# Macaca mulatta Mimecan (OGN) [F6TE11]

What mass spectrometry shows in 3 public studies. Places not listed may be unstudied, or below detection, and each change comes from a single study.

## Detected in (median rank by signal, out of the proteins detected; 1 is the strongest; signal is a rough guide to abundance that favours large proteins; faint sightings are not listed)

- carotid artery: no. 12 of 4500 (1 study)
- femoral artery: no. 12 of 3500 (1 study)
- aortic arch: no. 16 of 4800 (1 study)
- uterus: no. 18 of 4800 (1 study)
- fallopian tube: no. 22 of 6400 (1 study)
- skin of back: no. 21 of 5300 (1 study)
- femoral vein: no. 18 of 3300 (1 study)
- ovary: no. 21 of 4400 (1 study)
- facial skin: no. 28 of 3400 (1 study)
- ileocecum: no. 37 of 5300 (1 study)
- cecum: no. 42 of 6500 (1 study)
- lung: no. 48 of 6200 (1 study)
- thyroid gland: no. 49 of 5000 (1 study)
- cerebrospinal fluid: no. 20 of 750 (1 study)
- stomach: no. 60 of 6600 (1 study)
- thymus: no. 95 of 6800 (1 study)
- duodenum: no. 120 of 5900 (1 study)
- adrenal gland: no. 180 of 7100 (1 study)
- skeletal muscle: no. 220 of 2000 (1 study)
- spleen: no. 500 of 6400 (1 study)
- heart: no. 390 of 3300 (1 study)
- pancreas: no. 510 of 5300 (1 study)
- kidney: no. 660 of 5900 (1 study)
- pituitary gland: no. 1400 of 7200 (1 study)
- liver: no. 1400 of 4900 (1 study)
- frontal pole: no. 2500 of 6000 (1 study)
- hypothalamus: no. 2800 of 6100 (1 study)
- hippocampus: no. 2900 of 5800 (1 study)
- supramarginal gyrus: no. 4100 of 6200 (1 study)
- superior temporal gyrus: no. 4200 of 6000 (1 study)

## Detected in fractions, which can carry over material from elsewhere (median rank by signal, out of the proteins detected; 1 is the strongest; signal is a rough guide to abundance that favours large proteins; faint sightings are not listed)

- amniotic fluid, depleted of abundant proteins: no. 250 of 1300 (1 study)

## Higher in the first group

- gestation day 110 vs day 85 [albumin-depleted amniotic fluid from pregnant rhesus macaques]: 1.8x (n=7)
- gestation day 135 vs day 85 [albumin-depleted amniotic fluid from pregnant rhesus macaques]: 1.7x (n=7)

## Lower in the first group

- elderly (23-27 years) vs juvenile (3 years) [aortic arch of female rhesus macaques]: 1.9x (n=4)